CADM4 (Uncharacterized protein) in Cavia porcellus

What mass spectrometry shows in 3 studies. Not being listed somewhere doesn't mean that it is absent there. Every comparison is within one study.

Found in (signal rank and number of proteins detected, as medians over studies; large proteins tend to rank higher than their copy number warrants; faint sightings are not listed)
choroid; no. 1100 of 6700 (1 study)
sclera; no. 1400 of 6100 (1 study)
cochlea; no. 700 of 1300 (1 study)
retina; no. 3100 of 6600 (1 study)

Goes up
aortic constriction plus isoproterenol heart failure vs sham control — left ventricle free wall of guinea pig hearts — 1.4× (n=4)